Histidine-specific methyltransferase SAM-dependent domain-containing protein (BP3515) in Bordetella pertussis

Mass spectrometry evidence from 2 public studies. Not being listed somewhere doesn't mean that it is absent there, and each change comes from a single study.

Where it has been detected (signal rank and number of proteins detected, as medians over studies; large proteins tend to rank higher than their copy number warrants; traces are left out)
cultured cells  rank 1100 of 1900 (2 studies, 720 to 1600)

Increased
Bordetella pertussis Tohama I cells grown in Stainer-Scholte medium; 50 mM MgSO4 modulating conditions vs non-modulating conditions, in wild type: 2.1× (n=5)

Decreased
Bordetella pertussis Tohama I bacterial cells grown in Stainer-Scholte medium; JN1 rplN 5'-UTR mutant vs wild type: 1.5× (n=3)